Title: LOC100816894, Clustered mitochondria protein homolog in Glycine max [I1KTK7]

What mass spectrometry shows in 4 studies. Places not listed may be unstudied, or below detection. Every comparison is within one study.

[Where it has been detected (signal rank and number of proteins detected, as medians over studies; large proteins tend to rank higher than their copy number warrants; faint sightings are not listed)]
- root  no. 1200 of 5500 (1 study)
- radicle  no. 1300 of 3100 (1 study)
- leaf  no. 2200 of 7200 (1 study)
- alternative protein food  no. 2500 of 4300 (1 study)